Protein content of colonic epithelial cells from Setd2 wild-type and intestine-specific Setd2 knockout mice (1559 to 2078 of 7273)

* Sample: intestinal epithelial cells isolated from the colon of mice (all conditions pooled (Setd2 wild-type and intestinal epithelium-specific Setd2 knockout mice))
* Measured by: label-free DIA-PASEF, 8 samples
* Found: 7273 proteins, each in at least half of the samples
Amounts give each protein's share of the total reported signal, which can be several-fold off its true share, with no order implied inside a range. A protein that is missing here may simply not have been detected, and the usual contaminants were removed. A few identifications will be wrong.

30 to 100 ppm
Mitochondrial potassium channel ATP-binding subunit (Abcb8); Broad substrate specificity ATP-binding cassette transporter ABCG2 (Abcg2); Monoacylglycerol lipase ABHD6 (Abhd6); Acetyl-CoA carboxylase 1 (Acaca); Acyl-CoA dehydrogenase family member 10 (Acad10); Acetyl-CoA acetyltransferase, cytosolic (Acat2); Golgi resident protein GCP60 (Acbd3); Malonate--CoA ligase ACSF3, mitochondrial (Acsf3).
Long-chain-fatty-acid--CoA ligase 1 (Acsl1); Acetyl-coenzyme A synthetase, cytoplasmic (Acss2); Alpha-adducin (Add1); ADP-dependent glucokinase (Adpgk); Adenylosuccinate lyase (Adsl); N(4)-(beta-N-acetylglucosaminyl)-L-asparaginase (Aga); Protein argonaute-2 (Ago2); 1-acyl-sn-glycerol-3-phosphate acyltransferase alpha (Agpat1).
Activator of 90 kDa heat shock protein ATPase homolog 1 (Ahsa1); Aminoacyl tRNA synthase complex-interacting multifunctional protein 2 (Aimp2); A-kinase anchor protein 1, mitochondrial (Akap1); Aldose reductase-related protein 2 (Akr1b8); Aldo-keto reductase a (Akr1c12); 3-alpha-hydroxysteroid dehydrogenase type 1 (Akr1c14); Delta-aminolevulinic acid dehydratase (Alad); CD166 antigen (Alcam).
Aminomethyltransferase, mitochondrial (Amt); Ankyrin-3 (Ank3); AP-1 complex subunit gamma-1 (Ap1g1); AP-1 complex subunit sigma-1A (Ap1s1); AP-2 complex subunit alpha-1 (Ap2a1); AP-2 complex subunit alpha-2 (Ap2a2); Acylamino-acid-releasing enzyme (Apeh); ADP-ribosylation factor GTPase-activating protein 3 (Arfgap3).
Brefeldin A-inhibited guanine nucleotide-exchange protein 2 (Arfgef2); Rho guanine nucleotide exchange factor 1 (Arhgef1); Rho guanine nucleotide exchange factor 16 (Arhgef16); Armadillo repeat-containing protein 10 (Armc10); Actin-related protein 2/3 complex subunit 1A (Arpc1a); Copper transport protein ATOX1 (Atox1); Calcium-transporting ATPase type 2C member 1 (Atp2c1); Phospholipid-transporting ATPase IC (Atp8b1).
Methylglutaconyl-CoA hydratase, mitochondrial (Auh); Beta-1,4 N-acetylgalactosaminyltransferase 1 (B4galnt1); Beta-1,4-galactosyltransferase 1 (B4galt1); Apoptosis regulator BAX (Bax); Bcl-2-like protein 13 (Bcl2l13); BolA-like protein 1 (Bola1); B box and SPRY domain-containing protein (Bspry); Transcription factor BTF3 (Btf3).
eIF5-mimic protein 2 (Bzw1); C1GALT1-specific chaperone 1 (C1galt1c1); Calmodulin-like protein 4 (Calml4); Calcium/calmodulin-dependent protein kinase type II subunit delta (Camk2d); Calpain-5 (Capn5); Calpain small subunit 1 (Capns1); Caspase-6 (Casp6); Caspase-7 (Casp7).
Caspase-8 (Casp8); Calpastatin (Cast); 3-oxoacyl-[acyl-carrier-protein] reductase (Cbr4); Cell cycle and apoptosis regulator protein 2 (Ccar2); Cadherin-related family member 2 (Cdhr2); Cadherin-related family member 5 (Cdhr5); Cyclin-dependent kinase 5 (Cdk5); CDK5 regulatory subunit-associated protein 3 (Cdk5rap3).
Phosphatidate cytidylyltransferase 1 (Cds1); Phosphatidate cytidylyltransferase 2 (Cds2); Ceramide synthase 6 (Cers6); Cell growth regulator with EF hand domain protein 1 (Cgref1); Small ribosomal subunit protein mS37 (Chchd1); Mitochondrial intermembrane space import and assembly protein 40 (Chchd4); Secretogranin-1 (Chgb); Charged multivesicular body protein 6 (Chmp6).
Chloride channel accessory 4B (Clca4b); Calmin (Clmn); 2',3'-cyclic-nucleotide 3'-phosphodiesterase (Cnp); Cytochrome c oxidase assembly factor 6 homolog (Coa6); COMM domain-containing protein 9 (Commd9); Ubiquinone biosynthesis O-methyltransferase, mitochondrial (Coq3); Ubiquinone biosynthesis monooxygenase COQ6, mitochondrial (Coq6); NADPH-dependent 3-demethoxyubiquinone 3-hydroxylase, mitochondrial (Coq7).
Coronin-1A (Coro1a); Coactosin-like protein (Cotl1); Cytochrome c oxidase copper chaperone (Cox17); Cytochrome c oxidase subunit 7A1, mitochondrial (Cox7a1); Copine-3 (Cpne3); Carboxypeptidase Q (Cpq); Cleavage and polyadenylation specificity factor subunit 1 (Cpsf1); Casein kinase II subunit alpha (Csnk2a1).
Cystatin-B (Cstb); Pro-cathepsin H (Ctsh); Leukotriene-B4 omega-hydroxylase 3 (Cyp4f14); Cytochrome P450, family 4, subfamily f, polypeptide 40 (Cyp4f40); Drebrin-like protein (Dbnl); Lipoamide acyltransferase component of branched-chain alpha-keto acid dehydrogenase complex, mitochondrial (Dbt); Dynactin subunit 5 (Dctn5); Probable ATP-dependent RNA helicase DDX23 (Ddx23).
Probable ATP-dependent RNA helicase DDX6 (Ddx6); Derlin-1 (Derl1); Derlin-2 (Derl2); Dehydrogenase/reductase SDR family member 11 (Dhrs11); Dehydrogenase/reductase SDR family member 7 (Dhrs7); H/ACA ribonucleoprotein complex subunit DKC1 (Dkc1); DnaJ homolog subfamily C member 10 (Dnajc10); DnaJ homolog subfamily C member 11 (Dnajc11).
Dynamin-1-like protein (Dnm1l); Dipeptidase 1 (Dpep1); Dolichol-phosphate mannosyltransferase subunit 1 (Dpm1); Dolichol-phosphate mannosyltransferase subunit 3 (Dpm3); Dipeptidyl peptidase 4 (Dpp4); Protein dpy-30 homolog (Dpy30); E3 ubiquitin-protein ligase DTX3L (Dtx3l); Cytoplasmic dynein 1 intermediate chain 2 (Dync1i2).
Cytoplasmic dynein 1 light intermediate chain 1 (Dync1li1); Ethylmalonyl-CoA decarboxylase (Echdc1); Enoyl-CoA delta isomerase 2 (Eci2); Proteasome adapter and scaffold protein ECM29 (Ecpas); Ephrin-B1 (Efnb1); EH domain-containing protein 1 (Ehd1); Eukaryotic translation initiation factor 3 subunit F (Eif3f); Eukaryotic translation initiation factor 3 subunit G (Eif3g).
Eukaryotic translation initiation factor 3 subunit L (Eif3l); Eukaryotic translation initiation factor 3 subunit M (Eif3m); Eukaryotic translation initiation factor 4 gamma 1 (Eif4g1); Eukaryotic translation initiation factor 4H (Eif4h); Eukaryotic translation initiation factor 5 (Eif5); Eukaryotic translation initiation factor 5B (Eif5b); Very long chain fatty acid elongase 7 (Elovl7); Echinoderm microtubule-associated protein-like 2 (Eml2).
Echinoderm microtubule-associated protein-like 4 (Eml4); Epidermal growth factor receptor kinase substrate 8 (Eps8); Epidermal growth factor receptor kinase substrate 8-like protein 2 (Eps8l2); Erbin (Erbin); Erlin-1 (Erlin1); Endoplasmic reticulum metallopeptidase 1 (Ermp1); Exosome complex component RRP4 (Exosc2); Protein FAM177A1 (Fam177a1).
Protein FAM241B (Fam241b); Fatty acyl-CoA reductase 1 (Far1); FAST kinase domain-containing protein 2, mitochondrial (Fastkd2); Adrenodoxin, mitochondrial (Fdx1); Flap endonuclease 1 (Fen1); Bis(5'-adenosyl)-triphosphatase (Fhit); Four and a half LIM domains protein 2 (Fhl2); Pre-mRNA 3'-end-processing factor FIP1 (Fip1l1).
Peptidyl-prolyl cis-trans isomerase FKBP3 (Fkbp3); Fragile X messenger ribonucleoprotein 1 (Fmr1); Protein FRG1 (Frg1); Ferritin heavy chain (Fth1); Far upstream element (FUSE) binding protein 3 (Fubp3); Plasma alpha-L-fucosidase (Fuca2); Galactoside alpha-(1,2)-fucosyltransferase 2 (Fut2); GA-binding protein alpha chain (Gabpa).
Large ribosomal subunit protein mL64 (Gadd45gip1); Cyclin-G-associated kinase (Gak); Galactokinase (Galk1); Polypeptide N-acetylgalactosaminyltransferase 1 (Galnt1); Trifunctional purine biosynthetic protein adenosine-3 (Gart); Lysosomal acid glucosylceramidase (Gba1); 2-amino-3-ketobutyrate coenzyme A ligase, mitochondrial (Gcat); Stalled ribosome sensor GCN1 (Gcn1).
Gem-associated protein 5 (Gemin5); ATPase GET3 (Get3); Growth hormone-inducible transmembrane protein (Ghitm); GRB10-interacting GYF protein 2 (Gigyf2); Lactoylglutathione lyase (Glo1); Glyoxalase domain-containing protein 5 (Glod5); Glutaredoxin-3 (Glrx3); Mannose-1-phosphate guanylyltransferase regulatory subunit alpha (Gmppa).
GMP synthase [glutamine-hydrolyzing] (Gmps); Guanine nucleotide-binding protein G(q) subunit alpha (Gnaq); Guanine nucleotide-binding protein G(s) subunit alpha isoforms XLas (Gnas); Glucosamine 6-phosphate N-acetyltransferase (Gnpnat1); Golgin subfamily A member 2 (Golga2); Golgin subfamily A member 5 (Golga5); Golgi phosphoprotein 3 (Golph3); Golgi reassembly-stacking protein 1 (Gorasp1).
GPI-anchor transamidase component GPAA1 (Gpaa1); COP9 signalosome complex subunit 1 (Gps1); Protein C10 (Grcc10); Glyoxylate reductase/hydroxypyruvate reductase (Grhpr); Eukaryotic peptide chain release factor GTP-binding subunit ERF3A (Gspt1); Glutathione S-transferase theta-3 (Gstt3); Guanylate kinase (Guk1); Beta-glucuronidase (Gusb).
HEAT repeat-containing protein 1 (Heatr1); 3-hydroxyisobutyryl-CoA hydrolase, mitochondrial (Hibch); Protein HID1 (Hid1); Hydroxymethylglutaryl-CoA synthase, cytoplasmic (Hmgcs1); Non-histone chromosomal protein HMG-17 (Hmgn2); High mobility group nucleosome-binding domain-containing protein 5 (Hmgn5); Hepatocyte nuclear factor 4-alpha (Hnf4a); Heterogeneous nuclear ribonucleoprotein H3 (Hnrnph3).
Heterogeneous nuclear ribonucleoprotein L-like (Hnrnpll); Heterogeneous nuclear ribonucleoprotein U-like protein 1 (Hnrnpul1); Hypoxanthine-guanine phosphoribosyltransferase (Hprt1); Heat shock 70 kDa protein 4L (Hspa4l); Serine protease HTRA2, mitochondrial (Htra2); E3 ubiquitin-protein ligase HUWE1 (Huwe1); Iron-sulfur cluster assembly factor IBA57, mitochondrial (Iba57); Isopentenyl-diphosphate Delta-isomerase 1 (Idi1).
Interferon-induced transmembrane protein 3 (Ifitm3); Immunoglobulin heavy variable 1-26 (Ighv1-26); Immunoglobulin kappa variable 1-117 (Igkv1-117); Immunity-related GTPase family M protein 3 (Igtp); Interleukin enhancer-binding factor 3 (Ilf3); Inosine-5'-monophosphate dehydrogenase 2 (Impdh2); Integrator complex subunit 1 (Ints1); IST1 homolog (Ist1).
Integral membrane protein 2B (Itm2b); Uncharacterized protein KIAA2013 (Kiaa2013); Importin subunit alpha-1 (Kpna2); Importin subunit alpha-3 (Kpna4); Ragulator complex protein LAMTOR1 (Lamtor1); Leucine--tRNA ligase, cytoplasmic (Lars1); Legumain (Lgmn); LLGL scribble cell polarity complex component 2 (Llgl2).
Leucine-rich repeat-containing protein 1 (Lrrc1); U6 snRNA-associated Sm-like protein LSm3 (Lsm3); U6 snRNA-associated Sm-like protein LSm6 (Lsm6); U6 snRNA-associated Sm-like protein LSm7 (Lsm7); U6 snRNA-associated Sm-like protein LSm8 (Lsm8); Lymphocyte antigen 6A-2/6E-1 (Ly6a); Acyl-protein thioesterase 2 (Lypla2); Protein MAL2 (Mal2).
Mitogen-activated protein kinase kinase kinase 3 (Map3k3); Microtubule-associated protein 4 (Map4); Mitogen-activated protein kinase 13 (Mapk13); Microtubule-associated protein RP/EB family member 1 (Mapre1); MARCKS-related protein (Marcksl1); Methionine adenosyltransferase 2 subunit beta (Mat2b); Meprin A subunit alpha (Mep1a); LRP chaperone MESD (Mesd).
Major facilitator superfamily domain-containing protein 10 (Mfsd10); Sucrase-isomaltase, intestinal (Mgam); Sucrase-isomaltase, intestinal (Mgam2-ps); Alpha-1,3-mannosyl-glycoprotein 2-beta-N-acetylglucosaminyltransferase (Mgat1); Beta-1,4-mannosyl-glycoprotein 4-beta-N-acetylglucosaminyltransferase (Mgat3); Melanoma inhibitory activity protein 2 (Mia2); Protein MIX23 (Mix23); MAGUK p55 subfamily member 7 (Mpp7).
Large ribosomal subunit protein uL10m (Mrpl10); Large ribosomal subunit protein uL15m (Mrpl15); Large ribosomal subunit protein bL17m (Mrpl17); Large ribosomal subunit protein uL2m (Mrpl2); Large ribosomal subunit protein uL23m (Mrpl23); Large ribosomal subunit protein uL24m (Mrpl24); Large ribosomal subunit protein bL27m (Mrpl27); Large ribosomal subunit protein bL32m (Mrpl32).
Large ribosomal subunit protein mL37 (Mrpl37); Large ribosomal subunit protein mL39 (Mrpl39); Large ribosomal subunit protein mL41 (Mrpl41); Large ribosomal subunit protein mL43 (Mrpl43); Large ribosomal subunit protein mL45 (Mrpl45); Large ribosomal subunit protein mL46 (Mrpl46); Large ribosomal subunit protein mL49 (Mrpl49); Large ribosomal subunit protein mL53 (Mrpl53).
Small ribosomal subunit protein uS14m (Mrps14); Small ribosomal subunit protein uS15m (Mrps15); Small ribosomal subunit protein uS17m (Mrps17); Small ribosomal subunit protein mS40 (Mrps18b); Small ribosomal subunit protein uS2m (Mrps2); Small ribosomal subunit protein uS3m (Mrps24); Small ribosomal subunit protein mS26 (Mrps26); Large ribosomal subunit protein mL65 (Mrps30).
Small ribosomal subunit protein mS33 (Mrps33); Small ribosomal subunit protein mS35 (Mrps35); Small ribosomal subunit protein uS5m (Mrps5); Small ribosomal subunit protein uS7m (Mrps7); Small ribosomal subunit protein uS9m (Mrps9); Metallothionein-2 (Mt2); Metastasis-associated protein MTA3 (Mta3); Mitochondrial carrier homolog 1 (Mtch1).
Phosphatidylinositol-3,5-bisphosphate 3-phosphatase MTMR2 (Mtmr2); NADH-ubiquinone oxidoreductase chain 5 (Mtnd5); Microsomal triglyceride transfer protein large subunit (Mttp); Myosin-10 (Myh10); Unconventional myosin-XVIIIa (Myo18a); Unconventional myosin-VIIb (Myo7b); NAD kinase 2, mitochondrial (Nadk2); Nucleosome assembly protein 1-like 1 (Nap1l1).
Nucleosome assembly protein 1-like 4 (Nap1l4); Nuclear autoantigenic sperm protein (Nasp); Nuclear cap-binding protein subunit 2 (Ncbp2); Neutral cholesterol ester hydrolase 1 (Nceh1); Nck-associated protein 1 (Nckap1); Protein NDRG2 (Ndrg2); Acyl carrier protein, mitochondrial (Ndufab1); NADH dehydrogenase [ubiquinone] 1 alpha subcomplex assembly factor 3 (Ndufaf3).
Protein Niban 2 (Niban2); MKI67 FHA domain-interacting nucleolar phosphoprotein (Nifk); Deaminated glutathione amidase (Nit1); Neurolysin, mitochondrial (Nln); Nucleoside diphosphate kinase 3 (Nme3); Nucleolar and coiled-body phosphoprotein 1 (Nolc1); H/ACA ribonucleoprotein complex subunit 3 (Nop10); 28S rRNA (cytosine-C(5))-methyltransferase (Nop2).
Puromycin-sensitive aminopeptidase (Npepps); NSFL1 cofactor p47 (Nsfl1c); RNA cytosine C(5)-methyltransferase NSUN2 (Nsun2); Nucleobindin-2 (Nucb2); Nuclear migration protein nudC (Nudc); Nucleoporin 205 (Nup205); Nuclear pore membrane glycoprotein 210 (Nup210); Nuclear pore complex protein Nup214 (Nup214).
Nucleoporin NUP35 (Nup35); Nucleoporin Nup37 (Nup37); Nuclear pore complex protein Nup50 (Nup50); Nuclear pore glycoprotein p62 (Nup62); Nuclear pore complex protein Nup98-Nup96 (Nup98); Obg-like ATPase 1 (Ola1); Mitochondrial inner membrane protein OXA1L (Oxa1l); 3-oxoacyl-[acyl-carrier-protein] synthase, mitochondrial (Oxsm).
P2X purinoceptor 4 (P2rx4); Protein kinase C and casein kinase substrate in neurons protein 2 (Pacsin2); Platelet-activating factor acetylhydrolase IB subunit beta (Pafah1b1); Platelet-activating factor acetylhydrolase 2, cytoplasmic (Pafah2); Bifunctional phosphoribosylaminoimidazole carboxylase/phosphoribosylaminoimidazole succinocarboxamide synthetase (Paics); Serine/threonine-protein kinase PAK 2 (Pak2); Palladin (Palld); Mitochondrial import inner membrane translocase subunit TIM16 (Pam16).
Bifunctional 3'-phosphoadenosine 5'-phosphosulfate synthase 1 (Papss1); Poly [ADP-ribose] polymerase 1 (Parp1); Pterin-4-alpha-carbinolamine dehydratase (Pcbd1); Pterin-4-alpha-carbinolamine dehydratase 2 (Pcbd2); Choline-phosphate cytidylyltransferase A (Pcyt1a); 28 kDa heat- and acid-stable phosphoprotein (Pdap1); 2',5'-phosphodiesterase 12 (Pde12); All trans-polyprenyl-diphosphate synthase PDSS2 (Pdss2).
PDZ domain-containing protein 11 (Pdzd11); Xaa-Pro dipeptidase (Pepd); Serine/threonine-protein phosphatase PGAM5, mitochondrial (Pgam5); Phosphoacetylglucosamine mutase (Pgm3); Membrane-associated progesterone receptor component 2 (Pgrmc2); Phosphatidylinositol-binding clathrin assembly protein (Picalm); GPI-anchor transamidase component PIGS (Pigs); GPI-anchor transamidase component PIGT (Pigt).
GPI alpha-1,4-mannosyltransferase I, stabilizing subunit (Pigx); Phosphatidylinositol transfer protein alpha isoform (Pitpna); Presequence protease, mitochondrial (Pitrm1); Pyruvate kinase PKLR (Pklr); Pleiotropic regulator 1 (Plrg1); Mitochondrial-processing peptidase subunit alpha (Pmpca); Pinin (Pnn); Polyribonucleotide nucleotidyltransferase 1, mitochondrial (Pnpt1).
Peptidyl-prolyl cis-trans isomerase D (Ppid); Peptidyl-prolyl cis-trans isomerase-like 1 (Ppil1); Protein phosphatase 1A (Ppm1a); Protein phosphatase 1 regulatory subunit 1B (Ppp1r1b); Palmitoyl-protein thioesterase 1 (Ppt1); Prolyl endopeptidase (Prep); 5'-AMP-activated protein kinase catalytic subunit alpha-1 (Prkaa1); cAMP-dependent protein kinase catalytic subunit alpha (Prkaca).
Protein arginine N-methyltransferase 1 (Prmt1); Pre-mRNA-processing factor 40 homolog A (Prpf40a); Pre-mRNA-processing factor 6 (Prpf6); PH and SEC7 domain-containing protein 4 (Psd4); Proteasome subunit beta type-10 (Psmb10); Proteasome subunit beta type-5 (Psmb5); Proteasome subunit beta type-8 (Psmb8); 26S proteasome non-ATPase regulatory subunit 13 (Psmd13).
26S proteasome non-ATPase regulatory subunit 4 (Psmd4); 26S proteasome non-ATPase regulatory subunit 6 (Psmd6); 26S proteasome non-ATPase regulatory subunit 7 (Psmd7); 26S proteasome non-ATPase regulatory subunit 8 (Psmd8); Paraspeckle component 1 (Pspc1); Small ribosomal subunit protein mS39 (Ptcd3); Parathymosin (Ptms); Phosphatidylglycerophosphatase and protein-tyrosine phosphatase 1 (Ptpmt1).
Peptidyl-tRNA hydrolase 2, mitochondrial (Ptrh2); Pituitary tumor-transforming gene 1 protein-interacting protein (Pttg1ip); Transcriptional regulator protein Pur-beta (Purb); Pyrroline-5-carboxylate reductase 3 (Pycr3); Glycogen phosphorylase, brain form (Pygb); Queuosine 5'-phosphate N-glycosylase/hydrolase (QNG1); Ras-related protein Rab-21 (Rab21); Double-strand-break repair protein rad21 homolog (Rad21).
Ran GTPase-activating protein 1 (Rangap1); Ras-related protein Rap-1A (Rap1a); Ribonucleoprotein PTB-binding 1 (Raver1); RNA-binding protein 12 (Rbm12); Splicing factor 45 (Rbm17); RNA binding motif protein, X-linked-like-1 (Rbmxl1); Protein RCC2 (Rcc2); Retinol dehydrogenase 14 (Rdh14).
Rab15 effector protein (Rep15); Reticulophagy regulator 3 (Retreg3); All-trans-retinol 13,14-reductase (Retsat); Riboflavin kinase (Rfk); Rho-related GTP-binding protein RhoG (Rhog); Mitochondrial Rho GTPase 2 (Rhot2); Regulator of microtubule dynamics protein 3 (Rmdn3); 2-5A-dependent ribonuclease (Rnasel).
Ribosomal protein eL22-like 1 (Rpl22l1); Ras-related protein R-Ras2 (Rras2); Ribosomal RNA processing protein 1 homolog B (Rrp1b); Ribosome biogenesis regulatory protein homolog (Rrs1); Protein S100-A13 (S100a13); Protein S100-A16 (S100a16); Protein S100-A8 (S100a8); Serine--tRNA ligase, cytoplasmic (Sars1).
DNA-binding protein SATB2 (Satb2); Secretory carrier-associated membrane protein 2 (Scamp2); Protein SCO1 homolog, mitochondrial (Sco1); Retinoid-inducible serine carboxypeptidase (Scpep1); Protein scribble homolog (Scrib); Syndecan-1 (Sdc1); 45 kDa calcium-binding protein (Sdf4); Epimerase family protein SDR39U1 (Sdr39u1).
Translocation protein SEC62 (Sec62); Translocation protein SEC63 homolog (Sec63); Nucleoporin SEH1 (Seh1l); Protein sel-1 homolog 1 (Sel1l); Thioredoxin reductase-like selenoprotein T (Selenot); Septin-2 (Septin2); Sideroflexin-3 (Sfxn3); Small glutamine-rich tetratricopeptide repeat-containing protein alpha (Sgta).
Adapter Sh3bgrl (Sh3bgrl); SH3 domain-binding glutamic acid-rich-like protein 2 (Sh3bgrl2); Protein SHQ1 homolog (Shq1); Single Ig IL-1-related receptor (Sigirr); Sigma non-opioid intracellular receptor 1 (Sigmar1); Sickle tail protein (Skt); Solute carrier family 12 member 7 (Slc12a7); Sulfate transporter (Slc26a2).
Proton-coupled zinc antiporter SLC30A1 (Slc30a1); UDP-galactose translocator (Slc35a2); UDP-N-acetylglucosamine transporter (Slc35a3); Solute carrier family 35 member E1 (Slc35e1); Zinc transporter ZIP11 (Slc39a11); Zinc transporter SLC39A7 (Slc39a7); Amino acid transporter heavy chain SLC3A1 (Slc3a1); Electrogenic sodium bicarbonate cotransporter 1 (Slc4a4).
Organic solute transporter subunit beta (Slc51b); Sodium/glucose cotransporter 1 (Slc5a1); Sodium/hydrogen exchanger 3 (Slc9a3); SWI/SNF-related matrix-associated actin-dependent regulator of chromatin subfamily B member 1 (Smarcb1); Structural maintenance of chromosomes protein 3 (Smc3); Essential MCU regulator, mitochondrial (Smdt1); Sphingomyelin phosphodiesterase 3 (Smpd3); SNARE-associated protein Snapin (Snapin).
U2 small nuclear ribonucleoprotein B'' (Snrpb2); SNW domain-containing protein 1 (Snw1); Sorting nexin-1 (Snx1); Sorting nexin-12 (Snx12); Sorting nexin-2 (Snx2); Sorting nexin-3 (Snx3); Sorbin and SH3 domain-containing protein 2 (Sorbs2); Ankyrin repeat domain-containing protein SOWAHB (Sowahb).
Signal recognition particle subunit SRP54 (Srp54); Signal recognition particle 9 kDa protein (Srp9); Serine/arginine repetitive matrix protein 1 (Srrm1); Serine/arginine-rich splicing factor 10 (Srsf10); Serine and arginine-rich splicing factor 11 (Srsf11); Serine/arginine-rich splicing factor 4 (Srsf4); Serine/threonine-protein kinase 25 (Stk25); Serine/threonine-protein kinase 4 (Stk4).
Stathmin (Stmn1); Syntaxin-4 (Stx4); Syntaxin-binding protein 3 (Stxbp3); Activated RNA polymerase II transcriptional coactivator p15 (Sub1); Protein SGT1 homolog (Sugt1); ATP-dependent RNA helicase SUPV3L1, mitochondrial (Supv3l1); Prolactin-induced protein (Sval1); Synapse-associated protein 1 (Syap1).
Synaptojanin-2-binding protein (Synj2bp); E3 ubiquitin-protein ligase synoviolin (Syvn1); Translational activator of cytochrome c oxidase 1 (Taco1); Tapasin (Tapbp); L-threonine aldolase (Tha1); Thymocyte nuclear protein 1 (Thyn1); Nucleolysin TIAR (Tial1); Mitochondrial import inner membrane translocase subunit Tim17-B (Timm17b).
Mitochondrial import inner membrane translocase subunit Tim23 (Timm23); Mitochondrial import inner membrane translocase subunit Tim29 (Timm29); Tight junction protein 1 (Tjp1); Tight junction protein ZO-3 (Tjp3); Transmembrane emp24 domain-containing protein 3 (Tmed3); Transmembrane protein 11, mitochondrial (Tmem11); Putative divalent cation/proton antiporter TMEM165 (Tmem165); Transmembrane protein 19 (Tmem19).
Transmembrane protein 33 (Tmem33); Transmembrane protein 45B (Tmem45b); Thymosin beta-4 (Tmsb4x); TOM1-like protein 2 (Tom1l2); DNA topoisomerase 2-beta (Top2b); Torsin-1A-interacting protein 1 (Tor1aip1); Torsin-1A-interacting protein 2 (Tor1aip2); Transformer-2 protein homolog alpha (Tra2a).
Tumor necrosis factor receptor type 1-associated DEATH domain protein (Tradd); Trafficking kinesin-binding protein 1 (Trak1); Transient receptor potential cation channel subfamily M member 4 (Trpm4); Tetraspanin-13 (Tspan13); Tetratricopeptide repeat protein 38 (Ttc38); Titin (Ttn); Tubulin beta-6 chain (Tubb6); Thioredoxin domain-containing protein 17 (Txndc17).
U2 snRNP-associated SURP motif-containing protein (U2surp); Ubiquitin-associated protein 2-like (Ubap2l); Ubiquitin-conjugating enzyme E2 K (Ube2k); Ubiquitin-conjugating enzyme E2 L3 (Ube2l3); NEDD8-conjugating enzyme Ubc12 (Ube2m); Ubiquitin-like protein 5 (Ubl5); Ubiquilin-1 (Ubqln1); E3 ubiquitin-protein ligase UBR4 (Ubr4).
Ubiquitin carboxyl-terminal hydrolase isozyme L5 (Uchl5); E3 UFM1-protein ligase 1 (Ufl1); Uridine phosphorylase 1 (Upp1); Ubiquitin carboxyl-terminal hydrolase 39 (Usp39); Ubiquitin carboxyl-terminal hydrolase 5 (Usp5); Vacuolar ATPase assembly integral membrane protein Vma21 (Vma21); Vacuolar protein sorting-associated protein 16 homolog (Vps16); Vacuolar protein sorting-associated protein 29 (Vps29).
Vacuolar protein sorting-associated protein 35 (Vps35); Actin-binding protein WASF2 (Wasf2); Actin nucleation-promoting factor WASL (Wasl); WW domain-binding protein 2 (Wbp2); Exportin-1 (Xpo1); Tyrosine--tRNA ligase, cytoplasmic (Yars1); Protein YIPF1 (Yipf1); Protein YIPF4 (Yipf4).